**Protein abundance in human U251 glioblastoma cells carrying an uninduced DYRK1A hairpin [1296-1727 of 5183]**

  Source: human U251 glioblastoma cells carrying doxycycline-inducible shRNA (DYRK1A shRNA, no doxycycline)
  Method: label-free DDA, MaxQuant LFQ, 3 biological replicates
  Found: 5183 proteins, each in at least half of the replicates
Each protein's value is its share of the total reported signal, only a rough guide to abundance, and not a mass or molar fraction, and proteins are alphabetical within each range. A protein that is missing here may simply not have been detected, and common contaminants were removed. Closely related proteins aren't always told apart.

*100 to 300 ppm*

| Symbol | Accession |
| --- | --- |
| ABHD10 | Q9NUJ1 |
| ABR | Q12979 |
| ACAD9 | Q9H845 |
| ACADM | P11310 |
| ACSL3 | O95573 |
| AFG3L2 | Q9Y4W6 |
| AP2A2 | O94973 |
| ARL3 | P36405 |
| ATP13A1 | Q9HD20 |
| ATP6V1H | Q9UI12 |
| BAG2 | O95816 |
| BAG6 | P46379 |
| CBFB | Q13951 |
| CD81 | P60033 |
| CDH11 | P55287 |
| CDH13 | P55290 |
| CEMIP2 | Q9UHN6 |
| CLPTM1 | O96005 |
| CLUH | K7EIG1 |
| CNOT1 | A5YKK6 |
| CNPY2 | Q9Y2B0 |
| COPS5 | Q92905 |
| CPSF6 | Q16630 |
| CUTA | O60888 |
| DDX42 | Q86XP3 |
| DKC1 | O60832 |
| DNAJC13 | O75165 |
| DPYSL4 | O14531 |
| DRG1 | Q9Y295 |
| DYNC1LI1 | Q9Y6G9 |
| DYNLRB1 | Q9NP97 |
| EIF1AX | P47813 |
| EML4 | Q9HC35 |
| ENDOD1 | O94919 |
| ERLIN2 | O94905 |
| EWSR1 | Q01844 |
| GAK | O14976 |
| GALNT2 | Q10471 |
| GATD3 | H7C1F6 |
| GCLM | P48507 |
| GNG5 | P63218 |
| GOLGA3 | Q08378 |
| GSDMD | P57764 |
| HBS1L | Q9Y450 |
| HDAC1 | Q13547 |
| HERC4 | Q5GLZ8 |
| HGS | O14964 |
| HNRNPH2 | P55795 |
| HSDL2 | Q6YN16 |
| HTATSF1 | O43719 |
| IL18 | Q14116 |
| IMPA1 | P29218 |
| IPO4 | Q8TEX9 |
| IRF2BP2 | Q7Z5L9 |
| KPNA1 | P52294 |
| LAMB1 | P07942 |
| LIMCH1 | Q9UPQ0 |
| LYPLA1 | O75608 |
| MAGOHB | Q96A72 |
| MAP2 | P11137 |
| MAVS | Q7Z434 |
| MCAM | P43121 |
| MCFD2 | Q8NI22 |
| MESD | Q14696 |
| MEX3D | Q86XN8 |
| MMUT | P22033 |
| MTREX | P42285 |
| MYO1E | Q12965 |
| MYO6 | Q9UM54 |
| NCAPG | Q9BPX3 |
| NDUFA4 | O00483 |
| NDUFS2 | O75306 |
| NDUFV1 | P49821 |
| NHERF2 | Q15599 |
| NIPSNAP2 | O75323 |
| NIT2 | Q9NQR4 |
| NLE1 | Q9NVX2 |
| NOLC1 | Q14978 |
| NSUN2 | Q08J23 |
| NUCB2 | P80303 |
| NUP133 | Q8WUM0 |
| NUP210 | Q8TEM1 |
| NUP98 | P52948 |
| OSBP | P22059 |
| P3H1 | Q32P28 |
| PABPC4 | Q13310 |
| PACSIN2 | Q9UNF0 |
| PDLIM7 | Q9NR12 |
| PDP1 | Q9P0J1 |
| PFDN1 | O60925 |
| PIN1 | Q13526 |
| PITPNA | Q00169 |
| PLCG1 | P19174 |
| PLXNB2 | O15031 |
| PMPCA | Q10713 |
| PMPCB | O75439 |
| POFUT1 | Q9H488 |
| PPA2 | Q9H2U2 |
| PPP1CA | P62136 |
| PPP1R2/PPP1R2B | P41236 |
| PPP1R7 | Q15435 |
| PPP2R2A | P63151 |
| PRPS2 | P11908 |
| PTGR1 | Q14914 |
| RAVER1 | Q8IY67 |
| RBM4 | Q9BWF3 |
| RPA2 | P15927 |
| RSU1 | Q15404 |
| SDF2 | Q99470 |
| SEC23IP | Q9Y6Y8 |
| SEC63 | Q9UGP8 |
| SEPTIN8 | Q92599 |
| SERPINE1 | P05121 |
| SH3PXD2B | A1X283 |
| SHTN1 | A0MZ66 |
| SKIC2 | Q15477 |
| SLC16A3 | O15427 |
| SLK | Q9H2G2 |
| SNRNP40 | Q96DI7 |
| SNRPE | P62304 |
| SNX2 | O60749 |
| SORT1 | Q99523 |
| SPECC1 | Q5M775 |
| SRP54 | P61011 |
| SRSF6 | Q13247 |
| SSR1 | P43307 |
| SUPT6H | Q7KZ85 |
| TCERG1 | O14776 |
| TGFBI | Q15582 |
| TIAL1 | Q01085 |
| TICAM2/TMED7 | Q86XR7 |
| TIMM13 | Q9Y5L4 |
| TJP1 | Q07157 |
| TM9SF3 | Q9HD45 |
| TMEM165 | Q9HC07 |
| TOR1AIP1 | Q5JTV8 |
| TPP2 | P29144 |
| TRMT112 | Q9UI30 |
| TUBG1/TUBG2 | P23258 |
| TWF1 | Q12792 |
| UBE2H | P62256 |
| UBE2Z | Q9H832 |
| UFL1 | O94874 |
| UPP1 | Q16831 |
| VPS11 | Q9H270 |
| VPS4B | O75351 |
| XPO7 | Q9UIA9 |
| XRN2 | Q9H0D6 |
| ZMPSTE24 | O75844 |

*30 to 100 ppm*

| Gene | Accession |
| --- | --- |
| ABCD3 | P28288 |
| ABCF3 | Q9NUQ8 |
| ACAA1 | P09110 |
| ACBD3 | Q9H3P7 |
| ADD2 | P35612 |
| ADPGK | Q9BRR6 |
| AGL | P35573 |
| AHCYL1 | O43865 |
| AIMP2 | Q13155 |
| AIP | O00170 |
| AK1 | P00568 |
| ALDH16A1 | Q8IZ83 |
| AMPD2 | Q01433 |
| AP3M1 | Q9Y2T2 |
| APP | P05067 |
| ARF5 | P84085 |
| ARF6 | P62330 |
| ARHGAP18 | Q8N392 |
| ARHGAP29 | Q52LW3 |
| ARPC1B | O15143 |
| ASCC3 | Q8N3C0 |
| ASNS | P08243 |
| ATOX1 | O00244 |
| ATP1B1 | P05026 |
| ATP5MG | O75964 |
| ATP6V0D1 | P61421 |
| ATXN10 | Q9UBB4 |
| ATXN2L | Q8WWM7 |
| BPNT1 | O95861 |
| BROX | Q5VW32 |
| CARHSP1 | Q9Y2V2 |
| CBL | P22681 |
| CBX5 | P45973 |
| CCDC124 | Q96CT7 |
| CCDC6 | Q16204 |
| CD151 | P48509 |
| CDK5RAP3 | Q96JB5 |
| CDV3 | Q9UKY7 |
| CFL2 | Q9Y281 |
| CLIP2 | Q9UDT6 |
| CNBP | P62633 |
| COL1A2 | P08123 |
| COX6C | P09669 |
| CPOX | P36551 |
| CRKL | P46109 |
| CRTAP | O75718 |
| CSK | P41240 |
| CYB5R1 | Q9UHQ9 |
| DAD1 | P61803 |
| DAG1 | Q14118 |
| DCPS | Q96C86 |
| DDX23 | Q9BUQ8 |
| DDX39A | O00148 |
| DHFR | P00374 |
| DHX36 | Q9H2U1 |
| DIDO1 | Q9BTC0 |
| DLST | P36957 |
| DNAJC9 | Q8WXX5 |
| DUSP3 | P51452 |
| EBP | Q15125 |
| ECH1 | Q13011 |
| ECHDC1 | Q9NTX5 |
| ECI2 | O75521 |
| EEF1A2 | Q05639 |
| EFL1 | Q7Z2Z2 |
| ENOPH1 | Q9UHY7 |
| EPHA3 | P29320 |
| EPS15 | P42566 |
| EXOC1 | Q9NV70 |
| EXOC7 | Q9UPT5 |
| FAHD2A/FAHD2B | Q96GK7 |
| FAM162A | Q96A26 |
| FAM50A | Q14320 |
| FAM98A | Q8NCA5 |
| FAM98B | Q52LJ0 |
| FAT3 | Q8TDW7 |
| FKBP8 | Q14318 |
| FKBP9 | O95302 |
| FRYL | O94915 |
| FTH1 | P02794 |
| GALE | Q14376 |
| GALK1 | P51570 |
| GAPVD1 | Q14C86 |
| GFM1 | Q96RP9 |
| GIPC1 | O14908 |
| GIT1 | Q9Y2X7 |
| GLIPR2 | Q9H4G4 |
| GNAI3 | P08754 |
| GOLGA2 | Q08379 |
| GOPC | Q9HD26 |
| GORASP2 | Q9H8Y8 |
| GPM6A | P51674 |
| GRN | P28799 |
| GRPEL1 | Q9HAV7 |
| HACD2 | Q6Y1H2 |
| HADH | Q16836 |
| HAT1 | O14929 |
| HCCS | P53701 |
| HDGFL2 | Q7Z4V5 |
| HEBP2 | Q9Y5Z4 |
| HECTD1 | Q9ULT8 |
| HMGB3 | O15347 |
| IDH3G | P51553 |
| IKBIP | Q70UQ0 |
| ILK | Q13418 |
| INF2 | Q27J81 |
| IRGQ | Q8WZA9 |
| ITGA6 | P23229 |
| ITGB3 | P05106 |
| ITM2B | Q9Y287 |
| KHDRBS3 | O75525 |
| KIFBP | Q96EK5 |
| KLC1 | Q07866 |
| LAMC1 | P11047 |
| LAMTOR5 | O43504 |
| LANCL2 | Q9NS86 |
| LIN7C/LIN7A | Q9NUP9 |
| LRRFIP1 | Q32MZ4 |
| LYPLA2 | O95372 |
| M6PR | P20645 |
| MAGED2 | Q9UNF1 |
| MAP1LC3B/MAP1LC3B2 | Q9GZQ8 |
| MAP4K4 | O95819 |
| MBOAT7 | Q96N66 |
| MCTS1/MCTS2 | Q9ULC4 |
| METAP1 | P53582 |
| MMP14 | P50281 |
| MPI | P34949 |
| MRE11 | P49959 |
| MRPL37 | Q9BZE1 |
| MSH2 | P43246 |
| MT1X/MT1G/MT2A/… | P80297 |
| MTA2 | O94776 |
| MTCL1 | Q9Y4B5 |
| MTHFD1L | Q6UB35 |
| MTOR | P42345 |
| MYEF2 | Q9P2K5 |
| MYO1B | O43795 |
| NAA10 | P41227 |
| NAGK | Q9UJ70 |
| NCAPH | Q15003 |
| NCBP1 | Q09161 |
| NCLN | Q969V3 |
| NDRG3 | Q9UGV2 |
| NDUFA10 | O95299 |
| NDUFB10 | O96000 |
| NDUFS3 | O75489 |
| NENF | Q9UMX5 |
| NHERF1 | O14745 |
| NPEPL1 | Q8NDH3 |
| NRAS | P01111 |
| NRCAM | Q92823 |
| NT5DC1 | Q5TFE4 |
| NT5E | P21589 |
| NUBP2 | Q9Y5Y2 |
| NUCB1 | Q02818 |
| NUDCD1 | Q96RS6 |
| NUP107 | P57740 |
| NUP153 | P49790 |
| NUP160 | Q12769 |
| NUP54 | Q7Z3B4 |
| OGT | O15294 |
| OSGEP | Q9NPF4 |
| PAIP1 | Q9H074 |
| PARP4 | Q9UKK3 |
| PARVA | Q9NVD7 |
| PC | P11498 |
| PCBD1 | P61457 |
| PDCD10 | Q9BUL8 |
| PDCD5 | O14737 |
| PDCL3 | Q9H2J4 |
| PDPR | Q8NCN5 |
| PDS5A | Q29RF7 |
| PDZRN3 | Q9UPQ7 |
| PIGS | Q96S52 |
| PNN | Q9H307 |
| POLR2A | P24928 |
| PPFIBP1 | Q86W92 |
| PPID | Q08752 |
| PPME1 | Q9Y570 |
| PPP2R5D | Q14738 |
| PRKCA | P17252 |
| PRMT5 | O14744 |
| PRPF40A | O75400 |
| PRPSAP2 | O60256 |
| PRRC2A | P48634 |
| PSMB8 | P28062 |
| PSPC1 | Q8WXF1 |
| QDPR | P09417 |
| QTRT2 | Q9H974 |
| RAB1A | P62820 |
| RAB21 | Q9UL25 |
| RAB8A | P61006 |
| RAD21 | O60216 |
| RAP1GDS1 | P52306 |
| RASA1 | P20936 |
| RBM12 | Q9NTZ6 |
| RBM25 | P49756 |
| RBM8A | Q9Y5S9 |
| RELA | Q04206 |
| RFC4 | P35249 |
| ROCK1 | Q13464 |
| RPA3 | P35244 |
| RPL36AL | Q969Q0 |
| RPS6KA3 | P51812 |
| RRM1 | P23921 |
| RRM2 | P31350 |
| RTCA | O00442 |
| RUFY1 | Q96T51 |
| SACM1L | Q9NTJ5 |
| SAMM50 | Q9Y512 |
| SCCPDH | Q8NBX0 |
| SCRIB | Q14160 |
| SCYL1 | Q96KG9 |
| SEC16A | O15027 |
| SEC24A | O95486 |
| SEC61B | P60468 |
| SEC61G | P60059 |
| SGTA | O43765 |
| SH3GL1 | Q99961 |
| SLC25A1 | P53007 |
| SLC25A24 | Q6NUK1 |
| SLC4A7 | Q9Y6M7 |
| SLIRP | Q9GZT3 |
| SLTM | Q9NWH9 |
| SMARCC1 | Q92922 |
| SMU1 | Q2TAY7 |
| SNTB2 | Q13425 |
| SNX12 | Q9UMY4 |
| SNX18 | Q96RF0 |
| SNX4 | O95219 |
| SON | P18583 |
| SORD | Q00796 |
| SQOR | Q9Y6N5 |
| SQSTM1 | Q13501 |
| SRPRA | P08240 |
| SRPRB | Q9Y5M8 |
| STAM | Q92783 |
| STOM | P27105 |
| SUGP2 | Q8IX01 |
| SUMO1 | P63165 |
| SUN2 | Q9UH99 |
| SUPT5H | O00267 |
| SYPL1 | Q16563 |
| TBC1D23 | Q9NUY8 |
| TBL1XR1 | Q9BZK7 |
| TBL2 | Q9Y4P3 |
| TCAF1 | Q9Y4C2 |
| TCEA1 | P23193 |
| THOC3 | Q96J01 |
| TIMM44 | O43615 |
| TIPRL | O75663 |
| TMED2 | Q15363 |
| TMEM43 | Q9BTV4 |
| TMSB4X | P62328 |
| TMX3 | Q96JJ7 |
| TOR1AIP2 | Q8NFQ8 |
| TRAP1 | Q12931 |
| TRIP13 | Q15645 |
| TTF2 | Q9UNY4 |
| TTLL12 | Q14166 |
| UACA | Q9BZF9 |
| UBA52 | P62987 |
| UBE2D2 | P62837 |
| UBR1 | Q8IWV7 |
| UBTF | P17480 |
| UCHL3 | P15374 |
| UFD1 | Q92890 |
| UMPS | P11172 |
| UQCRB | P14927 |
| USP10 | Q14694 |
| VAMP3 | Q15836 |
| VAPB | O95292 |
| VCPIP1 | Q96JH7 |
| VPS4A | Q9UN37 |
| WASHC5 | Q12768 |
| WBP2 | Q969T9 |
| WDR44 | Q5JSH3 |
| XPO5 | Q9HAV4 |
| YKT6 | O15498 |
| YTHDF3 | Q7Z739 |
| ZFR | Q96KR1 |
| ZNF207 | O43670 |